== RNF114 RING-type E3 ubiquitin transferase in Equus caballus ==

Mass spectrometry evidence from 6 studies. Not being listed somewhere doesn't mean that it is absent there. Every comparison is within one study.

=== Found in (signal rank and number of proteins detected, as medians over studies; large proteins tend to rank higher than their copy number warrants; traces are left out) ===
* superficial digital flexor tendon	rank 1400 of 4600 (1 study)
* myofibroblasts	rank 1300 of 3200 (1 study)
* deep digital flexor tendon	rank 1800 of 3900 (1 study)
* articular cartilage	rank 1600 of 3000 (1 study)
* common digital extensor tendon	rank 1800 of 3800 (1 study)
* left atrium	rank 1700 of 3100 (3 studies, 700 to 2000)
* right ventricle	rank 2100 of 4600 (1 study)
* left ventricle	rank 1900 of 3600 (2 studies, 1800 to 2100)
* right atrium	rank 2000 of 3900 (2 studies, 1700 to 2400)